== Bacteroides thetaiotaomicron Histidine--tRNA ligase (hisS) [Q8A6N7] ==

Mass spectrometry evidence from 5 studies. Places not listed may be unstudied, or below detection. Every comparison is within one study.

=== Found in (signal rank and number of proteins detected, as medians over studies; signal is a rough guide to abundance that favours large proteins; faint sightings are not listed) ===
- cultured cells (Bacteroides thetaiotaomicron with Agathobacter rectalis) | no. 400 of 2000 (1 study)
- cultured cells | no. 430 of 1900 (4 studies, 250 to 480)

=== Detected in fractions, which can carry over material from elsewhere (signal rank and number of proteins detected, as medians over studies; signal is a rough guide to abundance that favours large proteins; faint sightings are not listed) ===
- cultured cells, membranes | no. 250 of 3200 (1 study)

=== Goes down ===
- whole cells of Bacteroides thetaiotaomicron VPI-5482 | rokA (glucokinase) deletion vs wild type | 1.8x (n=5)